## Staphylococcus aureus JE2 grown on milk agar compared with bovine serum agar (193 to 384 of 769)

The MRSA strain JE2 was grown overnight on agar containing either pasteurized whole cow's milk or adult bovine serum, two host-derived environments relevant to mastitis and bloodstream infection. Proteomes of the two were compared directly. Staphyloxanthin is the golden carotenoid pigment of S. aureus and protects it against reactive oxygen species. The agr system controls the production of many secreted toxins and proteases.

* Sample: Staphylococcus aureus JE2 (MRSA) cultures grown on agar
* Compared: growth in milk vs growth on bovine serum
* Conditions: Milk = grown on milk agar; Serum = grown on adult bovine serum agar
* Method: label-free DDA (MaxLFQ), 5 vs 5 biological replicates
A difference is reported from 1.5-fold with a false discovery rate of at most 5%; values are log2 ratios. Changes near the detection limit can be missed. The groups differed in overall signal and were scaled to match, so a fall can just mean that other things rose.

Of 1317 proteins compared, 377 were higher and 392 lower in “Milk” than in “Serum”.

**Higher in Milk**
* lysostaphin (lytM) [+3.2, 5/5 agree]
* Phenol-soluble modulin alpha 1 peptide (psmA1/psmA2) [+3.1, 5/5 agree]
* Type VII secretion system protein EssB (essB) [+3.0, 5/5 agree]
* Coproporphyrinogen III oxidase (hemG) [+3.0, 5/5 agree]
* Putative phage infection protein (SAUSA300_2578) [+2.9, 5/5 agree]
* Uncharacterized protein (SAUSA300_2169) [+2.8, 5/5 agree]
* Regulatory protein MsrR (msrR) [+2.8, 5/5 agree]
* L-lactate dehydrogenase 1 (ldh1) [+2.8, 5/5 agree]
* Formate acetyltransferase (pflB) [+2.8, 5/5 agree]
* Mannosyl-glycoprotein endo-beta-N-acetylglucosamidase-like domain-containing protein (SAUSA300_1720) [+2.8, 5/5 agree]
* triacylglycerol lipase (SAUSA300_0320) [+2.7, 5/5 agree]
* Probable succinyl-diaminopimelate desuccinylase (SAUSA300_1976) [+2.7, 5/5 agree]
* Serine-aspartate repeat-containing protein E (sdrE) [+2.7, 5/5 agree]
* Ornithine carbamoyltransferase (argF) [+2.7, 5/5 agree]
* Bacterial non-heme ferritin (ftnA) [+2.7, 5/5 agree]
* Aerobic glycerol-3-phosphate dehydrogenase (glpD) [+2.7, 5/5 agree]
* NIF system FeS cluster assembly NifU C-terminal domain-containing protein (SAUSA300_0839) [+2.7, 5/5 agree]
* Secretory antigen SsaA (ssaA) [+2.7, 5/5 agree]
* Type VII secretion system protein EssD (essD) [+2.6, 5/5 agree]
* Alpha/beta hydrolase (SAUSA300_2148) [+2.6, 5/5 agree]
* Uncharacterized lipoprotein SAUSA300_0417 (SAUSA300_0417) [+2.6, 5/5 agree]
* Uncharacterized lipoprotein SAUSA300_0413 (SAUSA300_0413) [+2.6, 5/5 agree]
* Putative ferrichrome ABC transporter (SAUSA300_0941) [+2.5, 5/5 agree]
* Acyltransferase (SAUSA300_2504) [+2.5, 5/5 agree]
* 6-phospho-N-acetylmuramidase (mupG) [+2.5, 5/5 agree]
* Copper chaperone CopZ (copZ) [+2.5, 5/5 agree]
* Uncharacterized protein (SAUSA300_0602) [+2.5, 5/5 agree]
* Uncharacterized protein (SAUSA300_1908) [+2.5, 5/5 agree]
* ROK family protein (SAUSA300_0316) [+2.4, 5/5 agree]
* Staphylococcal enterotoxin K (sek) [+2.4, 5/5 agree]
* Putative deoxyribodipyrimidine photolyase (SAUSA300_0677) [+2.4, 5/5 agree]
* Cell shape-determining protein MreC (mreC) [+2.4, 5/5 agree]
* Penicillin-binding protein 4 (pbp4) [+2.4, 5/5 agree]
* Thioesterase domain-containing protein (SAUSA300_1247) [+2.4, 5/5 agree]
* Glycerol uptake facilitator (glpF) [+2.3, 5/5 agree]
* Putative exonuclease (SAUSA300_1970) [+2.3, 5/5 agree]
* Cell division protein DivIB (divIB) [+2.3, 5/5 agree]
* Staphylococcal protein (SAUSA300_1803) [+2.3, 5/5 agree]
* Oxygen-dependent choline dehydrogenase (betA) [+2.3, 5/5 agree]
* Probable nitronate monooxygenase (SAUSA300_0825) [+2.3, 5/5 agree]
* Putative transcriptional regulator (SAUSA300_2259) [+2.3, 5/5 agree]
* HTH-type transcriptional regulator SarZ (sarZ) [+2.3, 5/5 agree]
* Probable quinol oxidase subunit 2 (qoxA) [+2.2, 5/5 agree]
* Putative lipoprotein (SAUSA300_0175) [+2.2, 5/5 agree]
* Carbamate kinase 3 (arcC3) [+2.2, 5/5 agree]
* Endoribonuclease MazF (SAUSA300_1971) [+2.2, 5/5 agree]
* ATP-dependent DNA helicase (pcrA) [+2.2, 5/5 agree]
* CamS sex pheromone cAM373 (SAUSA300_1884) [+2.1, 5/5 agree]
* Serine-aspartate repeat-containing protein C (sdrC) [+2.1, 4/5 agree]
* Primosomal protein N (priA) [+2.1, 5/5 agree]
* PhiSLT ORF204-like protein (SAUSA300_1437) [+2.1, 5/5 agree]
* Imidazolonepropionase (hutI) [+2.1, 5/5 agree]
* Uncharacterized lipoprotein SAUSA300_2315 (SAUSA300_2315) [+2.1, 5/5 agree]
* Ribonuclease 3 (rnc) [+2.1, 5/5 agree]
* PTS system MurNAc-GlcNAc-specific EIIBC component (murP) [+2.0, 5/5 agree]
* Uncharacterized lipoprotein SAUSA300_2430 (SAUSA300_2430) [+2.0, 5/5 agree]
* Cold shock protein CspA (cspA) [+2.0, 5/5 agree]
* DNA2/NAM7 helicase-like C-terminal domain-containing protein (SAUSA300_0097) [+2.0, 5/5 agree]
* enoyl-CoA hydratase (SAUSA300_0226) [+2.0, 5/5 agree]
* S1 RNA binding domain protein (SAUSA300_2021) [+1.9, 5/5 agree]
* Cell-division initiation protein (SAUSA300_0485) [+1.9, 5/5 agree]
* Acyl-CoA dehydrogenase FadD (fadD) [+1.9, 5/5 agree]
* tRNA (guanine-N(7)-)-methyltransferase (trmB) [+1.9, 5/5 agree]
* Uncharacterized membrane protein SAUSA300_0730 (SAUSA300_0730) [+1.9, 5/5 agree]
* Penicillin-binding protein 3 (pbp3) [+1.9, 5/5 agree]
* Transcriptional regulator (SAUSA300_0958) [+1.9, 5/5 agree]
* UDP-N-acetylglucosamine 1-carboxyvinyltransferase (murA) [+1.9, 5/5 agree]
* AcrB/AcrD/AcrF family protein (SAUSA300_2213) [+1.9, 5/5 agree]
* Putative membrane protein (SAUSA300_2398) [+1.8, 5/5 agree]
* tRNA N6-adenosine threonylcarbamoyltransferase (tsaD) [+1.8, 5/5 agree]
* Probable acetyl-CoA acyltransferase (SAUSA300_0225) [+1.8, 5/5 agree]
* Glycerol-3-phosphate cytidylyltransferase (SAUSA300_0628) [+1.8, 5/5 agree]
* ribonucleoside-diphosphate reductase (SAUSA300_0717) [+1.8, 5/5 agree]
* DoxX family protein (SAUSA300_2592) [+1.8, 5/5 agree]
* Phosphosugar-binding transcriptional regulator (SAUSA300_2271) [+1.7, 5/5 agree]
* Phage capsid protein (SAUSA300_0812) [+1.7, 5/5 agree]
* Putative hemin transport system permease protein HrtB (SAUSA300_0308) [+1.7, 5/5 agree]
* 6-phospho-beta-galactosidase (lacG) [+1.7, 5/5 agree]
* Methylated-DNA--protein-cysteine methyltransferase (SAUSA300_2485) [+1.7, 4/4 agree]
* Gluconate operon transcriptional repressor (gntR) [+1.7, 5/5 agree]
* Type VII secretion system extracellular protein A (esxA) [+1.7, 5/5 agree]
* PhiPVL ORF41-like protein (SAUSA300_1961) [+1.7, 5/5 agree]
* 1-phosphatidylinositol phosphodiesterase (plc) [+1.6, 5/5 agree]
* DUF2187 domain-containing protein (SAUSA300_0931) [+1.6, 5/5 agree]
* Maltose operon transcriptional repressor (malR) [+1.6, 5/5 agree]
* 8-oxo-dGTP diphosphatase (SAUSA300_2432) [+1.6, 5/5 agree]
* Alcohol dehydrogenase (adh) [+1.6, 5/5 agree]
* Putative membrane protein (SAUSA300_1135) [+1.6, 5/5 agree]
* DUF805 domain-containing protein (SAUSA300_2289) [+1.6, 5/5 agree]
* Acetoin utilization protein AcuA (acuA) [+1.5, 5/5 agree]
* Probable tRNA sulfurtransferase (thiI) [+1.5, 5/5 agree]
* Quaternary amine transport ATP-binding protein (opuCa) [+1.5, 5/5 agree]
* DUF2750 domain-containing protein (SAUSA300_2085) [+1.5, 5/5 agree]
* peptidoglycan glycosyltransferase (pbp2) [+1.5, 5/5 agree]
* Tagatose-6-phosphate kinase (fruB) [+1.5, 5/5 agree]
* TIGR01741 family protein (SAUSA300_0298) [+1.4, 5/5 agree]

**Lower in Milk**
* Ketol-acid reductoisomerase (NADP(+)) (ilvC) [-2.6, 5/5 agree]
* Uncharacterized protein (SAUSA300_0003) [-2.6, 5/5 agree]
* Uncharacterized protein (SAUSA300_2269) [-2.5, 3/3 agree]
* Alkyl hydroperoxide reductase C (ahpC) [-2.5, 5/5 agree]
* DUF1027 domain-containing protein (SAUSA300_0830) [-2.5, 5/5 agree]
* Thiamine-binding protein domain-containing protein (SAUSA300_1506) [-2.5, 5/5 agree]
* Putative arsenate reductase (SAUSA300_0790) [-2.5, 5/5 agree]
* D-ribose pyranase (rbsD) [-2.5, 3/3 agree]
* Adenosylmethionine-8-amino-7-oxononanoate aminotransferase (bioA) [-2.5, 2/2 agree]
* Thiamine-binding protein domain-containing protein (SAUSA300_1184) [-2.5, 5/5 agree]
* Adenylosuccinate synthetase (purA) [-2.4, 5/5 agree]
* Imidazole glycerol phosphate synthase subunit HisF (hisF) [-2.4, 5/5 agree]
* Signal transduction protein TRAP (traP) [-2.4, 5/5 agree]
* Uncharacterized protein (SAUSA300_0664) [-2.4, 5/5 agree]
* Superoxide dismutase [Mn/Fe] 2 (sodM) [-2.4, 5/5 agree]
* Glucose-6-phosphate isomerase (pgi) [-2.4, 5/5 agree]
* Delta-aminolevulinic acid dehydratase (hemB) [-2.4, 5/5 agree]
* Cysteine synthase (cysK) [-2.4, 5/5 agree]
* Dihydroorotase (pyrC) [-2.3, 5/5 agree]
* Conserved hypothetical phage protein (A0A0H2XJK3) [-2.3, 5/5 agree]
* General stress protein 17M-like domain-containing protein (SAUSA300_0385) [-2.3, 5/5 agree]
* N5-carboxyaminoimidazole ribonucleotide synthase (purK) [-2.3, 5/5 agree]
* Methionine import ATP-binding protein MetN 1 (metN1) [-2.3, 5/5 agree]
* Phosphoglucomutase (pgcA) [-2.3, 5/5 agree]
* Thioredoxin domain-containing protein (SAUSA300_2474) [-2.3, 5/5 agree]
* Acetyltransferase (SAUSA300_2492) [-2.3, 4/4 agree]
* MutT/nudix family protein (SAUSA300_0440) [-2.2, 5/5 agree]
* Large ribosomal subunit protein bL31B (rpmE2) [-2.2, 5/5 agree]
* Putative lysophospholipase (SAUSA300_0070) [-2.2, 5/5 agree]
* Peroxide-responsive repressor PerR (perR) [-2.2, 5/5 agree]
* Helicase Helix-turn-helix domain-containing protein (SAUSA300_1372) [-2.2, 2/2 agree]
* Citrate synthase (gltA) [-2.2, 5/5 agree]
* Large ribosomal subunit protein bL9 (rplI) [-2.2, 5/5 agree]
* Probable inorganic carbon transporter subunit DabA (dabA) [-2.2, 5/5 agree]
* Transferrin receptor (SAUSA300_0721) [-2.1, 5/5 agree]
* Cell cycle protein GpsB (gpsB) [-2.1, 5/5 agree]
* Elongation factor Ts (tsf) [-2.1, 5/5 agree]
* Putative thioredoxin (SAUSA300_0795) [-2.1, 4/4 agree]
* PTS system glucose-specific EIIA component (crr) [-2.1, 5/5 agree]
* Large ribosomal subunit protein bL35 (rpmI) [-2.1, 3/3 agree]
* Valine--tRNA ligase (valS) [-2.0, 5/5 agree]
* Histidine ammonia-lyase (hutH) [-2.0, 2/2 agree]
* Putative homoserine O-acetyltransferase (SAUSA300_0012) [-2.0, 4/4 agree]
* His repressor (SAUSA300_1888) [-2.0, 5/5 agree]
* Aminopeptidase PepS (pepS) [-2.0, 5/5 agree]
* Ribosome-recycling factor (frr) [-2.0, 5/5 agree]
* S-ribosylhomocysteine lyase (luxS) [-2.0, 5/5 agree]
* Dihydrolipoyl dehydrogenase (lpdA) [-2.0, 5/5 agree]
* Cytokinin riboside 5-monophosphate phosphoribohydrolase (SAUSA300_0666) [-2.0, 5/5 agree]
* Cyclase family protein (SAUSA300_0356) [-2.0, 5/5 agree]
* DNA-binding protein HU (hup) [-2.0, 5/5 agree]
* Dihydroxy-acid dehydratase (ilvD) [-2.0, 5/5 agree]
* Fe-S protein maturation auxiliary factor SufT (sufT) [-1.9, 5/5 agree]
* Alpha-acetolactate decarboxylase (budA) [-1.9, 5/5 agree]
* Threonine synthase (thrC) [-1.9, 5/5 agree]
* Putative ABC transporter protein EcsB (SAUSA300_1785) [-1.9, 4/4 agree]
* Putative thioredoxin (SAUSA300_0789) [-1.9, 5/5 agree]
* Probable DNA-directed RNA polymerase subunit delta (rpoE) [-1.9, 5/5 agree]
* bis(5-nucleosyl)-tetraphosphatase (symmetrical) (SAUSA300_1552) [-1.9, 5/5 agree]
* Probable acetyl-CoA acyltransferase (SAUSA300_0355) [-1.9, 5/5 agree]
* Cytosol aminopeptidase (ampA) [-1.9, 5/5 agree]
* Xanthine/uracil permease family protein (SAUSA300_2207) [-1.8, 4/4 agree]
* Porphobilinogen deaminase (hemC) [-1.8, 3/3 agree]
* Enolase (eno) [-1.8, 5/5 agree]
* Serine aminopeptidase S33 domain-containing protein (SAUSA300_0430) [-1.8, 3/3 agree]
* FMN-dependent NADPH-azoreductase (azo1) [-1.8, 5/5 agree]
* Fructose-bisphosphate aldolase (fba) [-1.8, 5/5 agree]
* Nucleoid-associated protein SAUSA300_0453 (SAUSA300_0453) [-1.8, 5/5 agree]
* UPF0291 protein SAUSA300_1238 (SAUSA300_1238) [-1.8, 5/5 agree]
* Putative DNA replication protein DnaD (SAUSA300_1344) [-1.8, 5/5 agree]
* Superoxide dismutase [Mn/Fe] 1 (sodA) [-1.8, 5/5 agree]
* Acylphosphatase (acyP) [-1.8, 5/5 agree]
* Adenylate kinase (adk) [-1.8, 5/5 agree]
* Phosphoribosylformylglycinamidine synthase subunit PurL (purL) [-1.8, 5/5 agree]
* Phosphoribosylaminoimidazole-succinocarboxamide synthase (purC) [-1.8, 5/5 agree]
* Glutamyl-aminopeptidase (SAUSA300_1691) [-1.8, 5/5 agree]
* NADPH-dependent 7-cyano-7-deazaguanine reductase (queF) [-1.8, 3/3 agree]
* Homoserine dehydrogenase (SAUSA300_1226) [-1.8, 5/5 agree]
* Uncharacterized protein (SAUSA300_1304) [-1.8, 5/5 agree]
* Glutamate--tRNA ligase (gltX) [-1.7, 5/5 agree]
* Putative lipoprotein (SAUSA300_1492) [-1.7, 2/2 agree]
* Putative cell-division initiation protein (SAUSA300_1086) [-1.7, 5/5 agree]
* Iron transporter (SAUSA300_1532) [-1.7, 5/5 agree]
* Putative teichoic acid biosynthesis protein F (SAUSA300_0248) [-1.7, 5/5 agree]
* Phage protein (SAUSA300_1215) [-1.7, 5/5 agree]
* Carboxymuconolactone decarboxylase-like domain-containing protein (SAUSA300_2418) [-1.7, 5/5 agree]
* UPF0358 protein SAUSA300_1012 (SAUSA300_1012) [-1.7, 3/3 agree]
* Chorismate mutase/phospho-2-dehydro-3-deoxyheptonate aldolase (SAUSA300_1683) [-1.7, 5/5 agree]
* Phosphate acetyltransferase (pta) [-1.7, 5/5 agree]
* Small ribosomal subunit protein bS6 (rpsF) [-1.7, 5/5 agree]
* Fructose-bisphosphate aldolase class 1 (fda) [-1.7, 5/5 agree]
* Acid sugar phosphatase (nagD) [-1.6, 5/5 agree]
* Triosephosphate isomerase (tpiA) [-1.6, 5/5 agree]
* Isoleucine--tRNA ligase (ileS) [-1.6, 5/5 agree]
* UPF0473 protein SAUSA300_1572 (SAUSA300_1572) [-1.6, 5/5 agree]
* DNA-directed RNA polymerase subunit omega (rpoZ) [-1.6, 4/5 agree]